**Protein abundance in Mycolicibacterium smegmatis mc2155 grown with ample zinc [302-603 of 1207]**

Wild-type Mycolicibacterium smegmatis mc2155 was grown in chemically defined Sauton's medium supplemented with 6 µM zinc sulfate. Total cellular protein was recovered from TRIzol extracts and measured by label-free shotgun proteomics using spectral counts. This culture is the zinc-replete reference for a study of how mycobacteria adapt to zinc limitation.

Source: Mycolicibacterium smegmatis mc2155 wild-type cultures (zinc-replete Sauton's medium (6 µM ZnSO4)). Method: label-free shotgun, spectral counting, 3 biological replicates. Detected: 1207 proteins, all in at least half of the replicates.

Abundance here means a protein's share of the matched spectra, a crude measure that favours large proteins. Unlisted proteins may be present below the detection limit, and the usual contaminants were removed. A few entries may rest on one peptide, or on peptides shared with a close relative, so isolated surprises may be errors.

| Rank | Gene or accession | Description | Share (%) | Detected in |
| --- | --- | --- | --- | --- |
| 302 | rpsB | Small ribosomal subunit protein uS2 | 0.073 | 3/3 |
| 303 | MSMEG_5733 | Universal stress protein family protein | 0.073 | 3/3 |
| 304 | MSMEG_2688 | Antibiotic biosynthesis monooxygenase domain protein | 0.073 | 3/3 |
| 305 | fabD | Malonyl CoA-acyl carrier protein transacylase | 0.073 | 3/3 |
| 306 | MSMEG_3308 | Universal stress protein family protein, putative | 0.073 | 3/3 |
| 307 | MSMEG_4295 | Hydrolase, alpha/beta fold family protein | 0.073 | 3/3 |
| 308 | MSMEG_2684 |  | 0.072 | 3/3 |
| 309 | MSMEG_6214 | GatB/Yqey domain protein | 0.071 | 3/3 |
| 310 | MSMEG_5116 | DUF309 domain-containing protein | 0.071 | 3/3 |
| 311 | MSMEG_4755 | Peptidase M20 | 0.071 | 3/3 |
| 312 | MSMEG_1809 | Sulfurtransferase | 0.071 | 3/3 |
| 313 | MSMEG_3046 |  | 0.07 | 3/3 |
| 314 | MSMEG_3819 | Uncharacterized protein | 0.07 | 3/3 |
| 315 | MSMEG_4722 | NADP-dependent 3-hydroxy acid dehydrogenase YdfG | 0.07 | 3/3 |
| 316 | MSMEG_1602 |  | 0.069 | 3/3 |
| 317 | MSMEG_2033 | Oxidoreductase, zinc-binding dehydrogenase family protein | 0.069 | 3/3 |
| 318 | MSMEG_5512 | Magnesium chelatase | 0.069 | 3/3 |
| 319 | MSMEG_0703 | Mycothiol-dependent maleylpyruvate isomerase metal-binding domain-containing protein | 0.068 | 3/3 |
| 320 | MSMEG_0127 | Oxidoreductase, zinc-binding dehydrogenase family protein | 0.068 | 3/3 |
| 321 | MSMEG_2961 |  | 0.068 | 3/3 |
| 322 | MSMEG_5832 |  | 0.067 | 3/3 |
| 323 | MSMEG_1654 | Isocitrate dehydrogenase [NADP] | 0.067 | 3/3 |
| 324 | MSMEG_4320 | Alkyl hydroperoxide reductase E | 0.067 | 3/3 |
| 325 | MSMEG_1635 | Nitroreductase family protein | 0.067 | 3/3 |
| 326 | MSMEG_2942 | Glyoxalase/bleomycin resistance protein/dioxygenase superfamily protein | 0.066 | 3/3 |
| 327 | folD | Bifunctional protein FolD | 0.066 | 3/3 |
| 328 | MSMEG_3026 | Putative pre-16S rRNA nuclease | 0.066 | 3/3 |
| 329 | MSMEG_6104 |  | 0.066 | 3/3 |
| 330 | MSMEG_3804 | Phage shock protein A (IM30) | 0.066 | 3/3 |
| 331 | MSMEG_2381 | Peptidase S9 prolyl oligopeptidase catalytic domain-containing protein | 0.065 | 3/3 |
| 332 | MSMEG_2727 | Glutamate binding protein | 0.065 | 3/3 |
| 333 | MSMEG_3898 |  | 0.065 | 3/3 |
| 334 | MSMEG_3620 | Luciferase-like domain-containing protein | 0.065 | 3/3 |
| 335 | MSMEG_3682 | SGNH hydrolase-type esterase domain-containing protein | 0.065 | 3/3 |
| 336 | mhpF | Acetaldehyde dehydrogenase 2 | 0.064 | 3/3 |
| 337 | MSMEG_4121 | GntR-family protein transcriptional regulator | 0.064 | 3/3 |
| 338 | MSMEG_3595 | Uncharacterized protein | 0.063 | 3/3 |
| 339 | MSMEG_3950 | Universal stress protein MSMEG_3950/MSMEI_3859 | 0.063 | 3/3 |
| 340 | MSMEG_5006 | Phosphohistidine phosphatase | 0.062 | 3/3 |
| 341 | MSMEG_1913 |  | 0.062 | 3/3 |
| 342 | MSMEG_3944 | Two component transcriptional regulatory protein devr | 0.062 | 3/3 |
| 343 | rpsA | Small ribosomal subunit protein bS1 | 0.062 | 3/3 |
| 344 | MSMEG_5240 |  | 0.062 | 3/3 |
| 345 | katG2 | Catalase-peroxidase 2 | 0.061 | 3/3 |
| 346 | rpsL | Small ribosomal subunit protein uS12 | 0.061 | 3/3 |
| 347 | MSMEG_0069 | Translation initiation factor IF-2 protein | 0.061 | 3/3 |
| 348 | MSMEG_3170 | Conserved domain protein | 0.061 | 3/3 |
| 349 | MSMEG_5028 | HIT family protein | 0.06 | 3/3 |
| 350 | MSMEG_2667 | HpcH/HpaI aldolase/citrate lyase family protein, putative | 0.06 | 3/3 |
| 351 | MSMEG_4353 | Uncharacterized protein | 0.06 | 3/3 |
| 352 | MSMEG_0768 | Rhodanese domain-containing protein | 0.059 | 3/3 |
| 353 | MSMEG_4272 | HesB/YadR/YfhF family protein | 0.059 | 3/3 |
| 354 | MSMEG_4971 | Probable nitronate monooxygenase | 0.059 | 3/3 |
| 355 | MSMEG_3227 |  | 0.059 | 3/3 |
| 356 | MSMEG_4261 | Cytochrome bc1 complex cytochrome c subunit | 0.059 | 3/3 |
| 357 | MSMEG_6180 | Secreted protein | 0.059 | 3/3 |
| 358 | MSMEG_3479 |  | 0.059 | 3/3 |
| 359 | MSMEG_5191 | Siderophore binding protein | 0.059 | 3/3 |
| 360 | MSMEG_6209 | Uncharacterized protein | 0.059 | 3/3 |
| 361 | prcA | Proteasome subunit alpha | 0.059 | 3/3 |
| 362 | rpoZ | DNA-directed RNA polymerase subunit omega | 0.058 | 3/3 |
| 363 | MSMEG_1526 | Cutinase | 0.058 | 3/3 |
| 364 | MSMEG_0050 | Cell wall synthesis protein Wag31 | 0.058 | 3/3 |
| 365 | MSMEG_3545 | Chitin-binding protein | 0.058 | 3/3 |
| 366 | MSMEG_4908 | Endo-type 6-aminohexanoate oligomer hydrolase | 0.057 | 3/3 |
| 367 | MSMEG_3491 | Uncharacterized protein | 0.057 | 3/3 |
| 368 | rpoA | DNA-directed RNA polymerase subunit alpha | 0.057 | 3/3 |
| 369 | MSMEG_0435 | Allophanate hydrolase subunit 2 | 0.057 | 3/3 |
| 370 | MSMEG_2382 | 5-carboxymethyl-2-hydroxymuconate delta-isomerase | 0.057 | 3/3 |
| 371 | ilvC | Ketol-acid reductoisomerase (NADP(+)) | 0.057 | 3/3 |
| 372 | MSMEG_1657 |  | 0.056 | 3/3 |
| 373 | MSMEG_4488 | Hydrolase, nudix family protein | 0.056 | 3/3 |
| 374 | glyA | Serine hydroxymethyltransferase | 0.056 | 3/3 |
| 375 | MSMEG_2800 | NADPH-dependent fmn reductase | 0.056 | 3/3 |
| 376 | MSMEG_5215 | Deazaflavin-dependent nitroreductase family protein | 0.056 | 3/3 |
| 377 | ald | Alanine dehydrogenase | 0.056 | 3/3 |
| 378 | hisE | Phosphoribosyl-ATP pyrophosphatase | 0.055 | 3/3 |
| 379 | MSMEG_0252 |  | 0.055 | 3/3 |
| 380 | ureA | Urease subunit gamma | 0.055 | 3/3 |
| 381 | MSMEG_1066 | Uncharacterized protein | 0.055 | 3/3 |
| 382 | MSMEG_3494 | Secreted protein | 0.054 | 3/3 |
| 383 | MSMEG_1945 | Ion channel membrane protein | 0.054 | 3/3 |
| 384 | MSMEG_3443 | Uncharacterized protein | 0.054 | 3/3 |
| 385 | MSMEG_0231 | Thiamine-binding protein domain-containing protein | 0.054 | 3/3 |
| 386 | MSMEG_5258 | Steroid delta-isomerase | 0.054 | 3/3 |
| 387 | MSMEG_0312 |  | 0.053 | 3/3 |
| 388 | MSMEG_1268 | Nudix hydrolase | 0.053 | 3/3 |
| 389 | MSMEG_5827 | Glyoxalase family protein | 0.053 | 3/3 |
| 390 | MSMEG_0356 | Acetyltransferase | 0.053 | 3/3 |
| 391 | MSMEG_2176 | Peptidyl-tRNA hydrolase | 0.053 | 3/3 |
| 392 | MSMEG_2661 | DUF306 domain-containing protein | 0.053 | 3/3 |
| 393 | MSMEG_4188 | Short chain dehydrogenase | 0.053 | 3/3 |
| 394 | dps | DNA protection during starvation protein | 0.053 | 3/3 |
| 395 | cspA | Probable cold shock protein A | 0.053 | 3/3 |
| 396 | MSMEG_4340 | NAD/mycothiol-dependent formaldehyde dehydrogenase | 0.052 | 3/3 |
| 397 | MSMEG_2763 | dUTPase | 0.052 | 3/3 |
| 398 | MSMEG_6759 |  | 0.052 | 3/3 |
| 399 | MSMEG_0863 | Short chain dehydrogenase | 0.052 | 3/3 |
| 400 | MSMEG_6941 | R3H domain-containing protein | 0.051 | 3/3 |
| 401 | MSMEG_2733 | Uncharacterized protein | 0.051 | 3/3 |
| 402 | ino1 | Inositol-3-phosphate synthase | 0.051 | 3/3 |
| 403 | MSMEG_5890 | Uncharacterized protein | 0.051 | 3/3 |
| 404 | MSMEG_5505 | DUF1707 domain-containing protein | 0.051 | 3/3 |
| 405 | rpmJ | Large ribosomal subunit protein bL36 | 0.051 | 3/3 |
| 406 | MSMEG_6425 | Rhodanese-like domain protein | 0.051 | 3/3 |
| 407 | MSMEG_2932 | HIT family protein hydrolase | 0.051 | 3/3 |
| 408 | MSMEG_4646 | Pyruvate synthase | 0.051 | 3/3 |
| 409 | dapD | 2,3,4,5-tetrahydropyridine-2,6-dicarboxylate N-succinyltransferase | 0.05 | 3/3 |
| 410 | MSMEG_3434 | Peptidyl-prolyl cis-trans isomerase | 0.05 | 3/3 |
| 411 | cynT | Carbonic anhydrase | 0.05 | 3/3 |
| 412 | MSMEG_0084 | Phosphocarrier protein HPr | 0.05 | 3/3 |
| 413 | MSMEG_1554 |  | 0.05 | 3/3 |
| 414 | MSMEG_0741 | Luciferase-like domain-containing protein | 0.05 | 3/3 |
| 415 | MSMEG_3430 | SAM-dependent methyltransferase | 0.05 | 3/3 |
| 416 | MSMEG_3086 |  | 0.049 | 3/3 |
| 417 | MSMEG_1089 | Uncharacterized protein | 0.049 | 3/3 |
| 418 | MSMEG_3240 | DNA-binding response regulator, LuxR family protein | 0.049 | 3/3 |
| 419 | MSMEG_6520 |  | 0.049 | 3/3 |
| 420 | MSMEG_2117 | Beta-glucoside-specific EII permease | 0.049 | 3/3 |
| 421 | MSMEG_6579 | Haemophore haem-binding domain-containing protein | 0.049 | 3/3 |
| 422 | MSMEG_1812 | Acetyl-/propionyl-coenzyme A carboxylase AccE5 | 0.048 | 3/3 |
| 423 | MSMEG_3106 | Quinone oxidoreductase | 0.048 | 3/3 |
| 424 | atpF | ATP synthase subunit b | 0.048 | 3/3 |
| 425 | MSMEG_2708 | Uncharacterized protein | 0.048 | 3/3 |
| 426 | MSMEG_6402 | Decaprenylphosphoryl-5-phosphoribose phosphatase | 0.047 | 3/3 |
| 427 | MSMEG_6202 | Secreted protein | 0.047 | 3/3 |
| 428 | MSMEG_6354 | Serine esterase, cutinase family protein | 0.047 | 3/3 |
| 429 | MSMEG_1430 | Transcriptional regulator, TetR family protein | 0.047 | 3/3 |
| 430 | MSMEG_1028 | Geranylgeranyl reductase | 0.047 | 3/3 |
| 431 | thiE | Thiamine-phosphate synthase | 0.047 | 3/3 |
| 432 | MSMEG_6291 | D-amino-acid dehydrogenase | 0.047 | 3/3 |
| 433 | MSMEG_3640 |  | 0.046 | 3/3 |
| 434 | MSMEG_4176 | Activator of Hsp90 ATPase homologue 1/2-like C-terminal domain-containing protein | 0.046 | 3/3 |
| 435 | MSMEG_3103 |  | 0.046 | 3/3 |
| 436 | MSMEG_6256 |  | 0.046 | 3/3 |
| 437 | MSMEG_3621 |  | 0.046 | 3/3 |
| 438 | MSMEG_2511 | Siderophore utilization protein | 0.046 | 3/3 |
| 439 | MSMEG_1934 | ATP-binding protein | 0.046 | 3/3 |
| 440 | MSMEG_3500 | Peroxide stress protein YaaA | 0.045 | 3/3 |
| 441 | MSMEG_3903 | Low molecular weight antigen MTB12 | 0.045 | 3/3 |
| 442 | MSMEG_0550 | Putative aliphatic sulfonates-binding protein | 0.045 | 3/3 |
| 443 | MSMEG_1063 | Uncharacterized protein | 0.045 | 3/3 |
| 444 | MSMEG_6752 | Glucanase | 0.045 | 3/3 |
| 445 | MSMEG_1947 | Glutaredoxin domain-containing protein | 0.045 | 3/3 |
| 446 | MSMEG_4752 | DUF3618 domain-containing protein | 0.045 | 3/3 |
| 447 | MSMEG_6114 |  | 0.045 | 3/3 |
| 448 | MSMEG_2444 | Dienelactone hydrolase family protein | 0.044 | 3/3 |
| 449 | MSMEG_2731 | Uncharacterized protein MSMEG_2731/MSMEI_2664 | 0.044 | 3/3 |
| 450 | MSMEG_3235 | ABC-type amino acid transport system, secreted component | 0.044 | 3/3 |
| 451 | tal | Transaldolase | 0.044 | 3/3 |
| 452 | MSMEG_3685 | Transmembrane protein | 0.044 | 3/3 |
| 453 | MSMEG_3645 | BFN domain-containing protein | 0.044 | 3/3 |
| 454 | MSMEG_3450 |  | 0.044 | 3/3 |
| 455 | MSMEG_5672 |  | 0.043 | 3/3 |
| 456 | MSMEG_0824 | KANL3/Tex30 alpha/beta hydrolase-like domain-containing protein | 0.043 | 3/3 |
| 457 | MSMEG_3883 | 5'-3' exonuclease | 0.043 | 3/3 |
| 458 | MSMEG_0790 | Hydrolase, NUDIX family protein | 0.043 | 3/3 |
| 459 | MSMEG_1954 | ABC1 family protein | 0.043 | 3/3 |
| 460 | MSMEG_3632 |  | 0.043 | 3/3 |
| 461 | MSMEG_0967 | Peptidase | 0.043 | 3/3 |
| 462 | MSMEG_5782 |  | 0.042 | 3/3 |
| 463 | thpA | D-threitol-binding protein | 0.042 | 3/3 |
| 464 | MSMEG_6343 | Phosphoesterase | 0.042 | 3/3 |
| 465 | sodA | Superoxide dismutase [Mn] | 0.042 | 3/3 |
| 466 | MSMEG_2919 | 2-dehydropantoate 2-reductase | 0.042 | 3/3 |
| 467 | MSMEG_6409 | Acyltransferase family protein | 0.042 | 3/3 |
| 468 | MSMEG_2363 | Amino acid-binding ACT | 0.042 | 3/3 |
| 469 | MSMEG_6407 | Cof-like hydrolase | 0.042 | 3/3 |
| 470 | MSMEG_5817 | Bacterial SCP orthologue domain-containing protein | 0.042 | 3/3 |
| 471 | rpmI | Large ribosomal subunit protein bL35 | 0.041 | 3/3 |
| 472 | MSMEG_3771 |  | 0.041 | 3/3 |
| 473 | MSMEG_3952 | Uncharacterized protein | 0.041 | 3/3 |
| 474 | MSMEG_0593 | LUD domain-containing protein | 0.041 | 3/3 |
| 475 | MSMEG_5414 | Septum formation initiator subfamily protein, putative | 0.041 | 3/3 |
| 476 | MSMEG_4262 | Cytochrome bc1 complex Rieske iron-sulfur subunit | 0.041 | 3/3 |
| 477 | MSMEG_4273 | Integral membrane protein | 0.04 | 3/3 |
| 478 | MSMEG_4910 |  | 0.04 | 3/3 |
| 479 | MSMEG_6502 | EfeO-type cupredoxin-like domain-containing protein | 0.04 | 3/3 |
| 480 | MSMEG_0882 | Uncharacterized protein | 0.04 | 3/3 |
| 481 | MSMEG_5904 | Ferredoxin | 0.04 | 3/3 |
| 482 | MSMEG_5796 | Glycine cleavage T-protein (Aminomethyl transferase) | 0.04 | 3/3 |
| 483 | lprG | Lipoarabinomannan carrier protein LprG | 0.04 | 3/3 |
| 484 | MSMEG_1958 | endopeptidase La | 0.04 | 3/3 |
| 485 | MSMEG_6192 | DUF4177 domain-containing protein | 0.04 | 3/3 |
| 486 | tig | Trigger factor | 0.039 | 3/3 |
| 487 | MSMEG_2641 | Enoyl-CoA hydratase | 0.039 | 3/3 |
| 488 | MSMEG_5691 | DUF3027 domain-containing protein | 0.039 | 3/3 |
| 489 | MSMEG_5328 | dUTPase | 0.039 | 3/3 |
| 490 | mmpL3 | Trehalose monomycolate exporter MmpL3 | 0.039 | 3/3 |
| 491 | MSMEG_4282 | Uncharacterized protein | 0.039 | 3/3 |
| 492 | MSMEG_2648 | Sfp-type phosphopantetheinyl transferase | 0.039 | 3/3 |
| 493 | MSMEG_1770 | CsbD-like domain-containing protein | 0.038 | 3/3 |
| 494 | MSMEG_4222 |  | 0.038 | 3/3 |
| 495 | MSMEG_0970 | Phosphoglycerate mutase family protein | 0.038 | 3/3 |
| 496 | rpmE | Large ribosomal subunit protein bL31 | 0.038 | 3/3 |
| 497 | MSMEG_0834 | Tuberculin related peptide | 0.038 | 3/3 |
| 498 | sepF | Cell division protein SepF | 0.038 | 3/3 |
| 499 | MSMEG_1603 | Uncharacterized oxidoreductase MSMEG_1603/MSMEI_1564 | 0.037 | 3/3 |
| 500 | MSMEG_3822 | Regulatory protein GntR, HTH | 0.037 | 3/3 |
| 501 | MSMEG_1836 |  | 0.037 | 3/3 |
| 502 | MSMEG_5797 | DUF3073 domain-containing protein | 0.037 | 3/3 |
| 503 | MSMEG_3100 |  | 0.037 | 3/3 |
| 504 | MSMEG_4497 | PhoH-like protein | 0.037 | 2/3 |
| 505 | MSMEG_2754 | DUF3039 domain-containing protein | 0.037 | 3/3 |
| 506 | MSMEG_3042 |  | 0.036 | 3/3 |
| 507 | MSMEG_1305 | TetR family protein regulatory protein | 0.036 | 3/3 |
| 508 | MSMEG_5536 | Intracellular chorismate mutase | 0.036 | 3/3 |
| 509 | MSMEG_1927 | Cobyrinic Acid a,c-diamide synthase | 0.036 | 3/3 |
| 510 | MSMEG_5427 |  | 0.036 | 3/3 |
| 511 | MSMEG_2744 | Thymidylate synthase | 0.036 | 3/3 |
| 512 | MSMEG_5270 | Cystathionine beta-synthase | 0.036 | 3/3 |
| 513 | MSMEG_3778 |  | 0.036 | 3/3 |
| 514 | MSMEG_0098 | Methyltransferase | 0.036 | 3/3 |
| 515 | MSMEG_6129 | Histidine kinase/HSP90-like ATPase domain-containing protein | 0.036 | 3/3 |
| 516 | MSMEG_5298 | Uncharacterized protein | 0.035 | 3/3 |
| 517 | MSMEG_5352 | N-acetyltransferase domain-containing protein | 0.035 | 3/3 |
| 518 | MSMEG_4553 | GAF domain, putative | 0.035 | 3/3 |
| 519 | gatC | Aspartyl/glutamyl-tRNA(Asn/Gln) amidotransferase subunit C | 0.035 | 3/3 |
| 520 | MSMEG_2201 | ZbpA protein | 0.035 | 3/3 |
| 521 | MSMEG_6191 | Translation initiation inhibitor | 0.035 | 3/3 |
| 522 | acnA | Aconitate hydratase A | 0.035 | 3/3 |
| 523 | MSMEG_4193 | Phosphoglycerate mutase family protein | 0.035 | 3/3 |
| 524 | MSMEG_3422 | D-isomer specific 2-hydroxyacid dehydrogenase, NAD-binding | 0.035 | 3/3 |
| 525 | MSMEG_5209 | Hydrolase, alpha/beta fold family protein | 0.035 | 3/3 |
| 526 | MSMEG_6235 | Thiopurine S-methyltransferase (Tpmt) superfamily protein | 0.034 | 3/3 |
| 527 | MSMEG_2276 |  | 0.034 | 3/3 |
| 528 | MSMEG_4329 | Propionyl-CoA carboxylase beta chain | 0.034 | 3/3 |
| 529 | MSMEG_4287 | Integral membrane protein | 0.034 | 3/3 |
| 530 | MSMEG_5732 | Monooxygenase | 0.034 | 3/3 |
| 531 | tatA | Sec-independent protein translocase protein TatA | 0.034 | 3/3 |
| 532 | MSMEG_5664 | Peptidyl-prolyl cis-trans isomerase | 0.034 | 2/3 |
| 533 | fbiD | Phosphoenolpyruvate guanylyltransferase | 0.034 | 3/3 |
| 534 | MSMEG_5727 |  | 0.034 | 3/3 |
| 535 | MSMEG_2388 |  | 0.034 | 3/3 |
| 536 | MSMEG_5592 | Luciferase-like domain-containing protein | 0.033 | 3/3 |
| 537 | MSMEG_1151 | DNA-binding protein | 0.033 | 3/3 |
| 538 | MSMEG_0645 | Beta-1,3-glucanase | 0.033 | 3/3 |
| 539 | MSMEG_2089 |  | 0.032 | 3/3 |
| 540 | regX3 | Sensory transduction protein RegX3 | 0.032 | 3/3 |
| 541 | clpC1 | ATP-dependent Clp protease ATP-binding subunit ClpC1 | 0.032 | 2/3 |
| 542 | MSMEG_2369 | LppZ protein | 0.032 | 3/3 |
| 543 | chdC | Coproheme decarboxylase | 0.032 | 3/3 |
| 544 | MSMEG_4401 | Phosphonoacetaldehyde hydrolase | 0.032 | 3/3 |
| 545 | ung | Uracil-DNA glycosylase | 0.032 | 3/3 |
| 546 | MSMEG_5834 | Metallo-beta-lactamase superfamily protein | 0.032 | 3/3 |
| 547 | pE | Acyltransferase PE | 0.032 | 3/3 |
| 548 | MSMEG_0918 | Transcriptional regulator, XRE family protein | 0.032 | 3/3 |
| 549 | MSMEG_5101 | ESX-1 secretion-associated protein | 0.032 | 3/3 |
| 550 | MSMEG_5943 | Peroxisomal multifunctional enzyme type 2 | 0.032 | 3/3 |
| 551 | MSMEG_5884 | 3-hydroxyisobutyrate dehydrogenase family protein | 0.032 | 3/3 |
| 552 | MSMEG_0451 | Oxidoreductase, FAD-linked | 0.032 | 3/3 |
| 553 | def | Peptide deformylase | 0.031 | 3/3 |
| 554 | MSMEG_3216 | thioredoxin-dependent peroxiredoxin | 0.031 | 3/3 |
| 555 | MSMEG_4361 | DUF1918 domain-containing protein | 0.031 | 3/3 |
| 556 | MSMEG_6903 | Transcriptional regulator, PadR family protein | 0.031 | 3/3 |
| 557 | MSMEG_6565 | N-acetyltransferase domain-containing protein | 0.031 | 3/3 |
| 558 | nrdR | Transcriptional repressor NrdR | 0.031 | 3/3 |
| 559 | MSMEG_1820 |  | 0.031 | 3/3 |
| 560 | MSMEG_0536 | Intracellular protease, PfpI family protein | 0.031 | 3/3 |
| 561 | MSMEG_6078 | LpqE protein | 0.031 | 3/3 |
| 562 | MSMEG_5048 | EcsC protein family protein | 0.031 | 3/3 |
| 563 | MSMEG_0305 | Acyltransferase domain protein | 0.031 | 3/3 |
| 564 | MSMEG_0713 | Transcriptional regulator, MerR family protein | 0.031 | 3/3 |
| 565 | MSMEG_3473 |  | 0.031 | 3/3 |
| 566 | MSMEG_5431 |  | 0.031 | 3/3 |
| 567 | MSMEG_3148 | DUF58 domain-containing protein | 0.031 | 3/3 |
| 568 | esxB | ESAT-6-like protein EsxB | 0.031 | 3/3 |
| 569 | MSMEG_3740 |  | 0.031 | 3/3 |
| 570 | MSMEG_3051 |  | 0.031 | 3/3 |
| 571 | MSMEG_3141 | Conserved domain protein | 0.03 | 3/3 |
| 572 | mftB | Peptide chaperone MftB | 0.03 | 3/3 |
| 573 | MSMEG_0987 | Transmembrane protein | 0.03 | 3/3 |
| 574 | MSMEG_3810 | Hydrolase | 0.03 | 3/3 |
| 575 | MSMEG_6414 | Septum formation-related domain-containing protein | 0.03 | 3/3 |
| 576 | MSMEG_5792 | Peroxynitrite isomerase 2 | 0.03 | 2/3 |
| 577 | MSMEG_5150 | Putative pterin-4-alpha-carbinolamine dehydratase | 0.03 | 3/3 |
| 578 | MSMEG_2669 | Hydrolase | 0.03 | 3/3 |
| 579 | MSMEG_4595 | Probable serine/threonine-protein kinase PknH, putative | 0.03 | 3/3 |
| 580 | MSMEG_5545 | Formamidopyrimidine-DNA glycosylase | 0.03 | 3/3 |
| 581 | inhA | Enoyl-[acyl-carrier-protein] reductase [NADH] | 0.03 | 3/3 |
| 582 | MSMEG_0901 | DUF779 domain-containing protein | 0.029 | 3/3 |
| 583 | murG | UDP-N-acetylglucosamine--N-acetylmuramyl-(pentapeptide) pyrophosphoryl-undecaprenol N-acetylglucosamine transferase | 0.029 | 3/3 |
| 584 | MSMEG_6142 | UDP-glucose 4-epimerase | 0.029 | 3/3 |
| 585 | MSMEG_5736 | Cyclase/dehydrase | 0.029 | 3/3 |
| 586 | MSMEG_6601 | Protein kinase | 0.029 | 3/3 |
| 587 | apt | Adenine phosphoribosyltransferase | 0.029 | 3/3 |
| 588 | guaB1 | GMP reductase | 0.028 | 3/3 |
| 589 | lexA | LexA repressor | 0.028 | 3/3 |
| 590 | MSMEG_3073 |  | 0.028 | 3/3 |
| 591 | MSMEG_5114 | Acyl-CoA synthase | 0.028 | 3/3 |
| 592 | MSMEG_3356 | Deazaflavin-dependent nitroreductase family protein | 0.028 | 3/3 |
| 593 | MSMEG_4268 | cytochrome-c oxidase | 0.028 | 3/3 |
| 594 | MSMEG_2372 |  | 0.027 | 3/3 |
| 595 | rnc | Ribonuclease 3 | 0.027 | 3/3 |
| 596 | MSMEG_1038 | GTP cyclohydrolase II | 0.027 | 2/3 |
| 597 | MSMEG_5701 |  | 0.027 | 3/3 |
| 598 | MSMEG_5702 | Molybdenum cofactor synthesis domain protein | 0.027 | 3/3 |
| 599 | kgd | Multifunctional 2-oxoglutarate metabolism enzyme | 0.027 | 3/3 |
| 600 | MSMEG_2529 | Glyoxylate reductase | 0.027 | 3/3 |
| 601 | MSMEG_1403 | Cutinase superfamily protein | 0.027 | 3/3 |
| 602 | thrS | Threonine--tRNA ligase | 0.027 | 3/3 |
| 603 | MSMEG_2768 | OB-fold nucleic acid binding domain protein | 0.027 | 3/3 |